== Zea mays 40S ribosomal protein S3-1 (ZEAMMB73_Zm00001d049500) ==

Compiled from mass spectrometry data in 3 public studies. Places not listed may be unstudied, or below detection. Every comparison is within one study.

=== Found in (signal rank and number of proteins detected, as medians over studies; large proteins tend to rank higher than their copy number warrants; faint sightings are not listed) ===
* root (Zea mays with Herbaspirillum seropedicae)	rank 160 of 1000 (1 study)
* embryo	rank 720 of 1700 (1 study)
* callus	rank 620 of 1100 (1 study)

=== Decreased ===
* water stress vs well-watered [leaves of drought-sensitive popcorn inbred line L61 (Zea mays var. everta)]: quantified only in sensitive irrigated (n=3)